# PA14_33590, Thiamine pyrophosphate-binding protein, Pseudomonas aeruginosa [A0A0H2ZBH3]

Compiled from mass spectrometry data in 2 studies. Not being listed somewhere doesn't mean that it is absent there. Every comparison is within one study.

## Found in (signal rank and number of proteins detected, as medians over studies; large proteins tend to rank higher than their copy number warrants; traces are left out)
- cultured cells	no. 3000 of 4400 (1 study)

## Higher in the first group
- Pseudomonas aeruginosa PA14 cells grown in metal-replete chemically defined medium; 10 µM calprotectin vs untreated: 3-fold (n=5)
- Pseudomonas aeruginosa UCBPP-PA14 cells in MOPS minimal medium; nutrient-replete growth vs 48 h nitrogen starvation: 2.9-fold (n=4)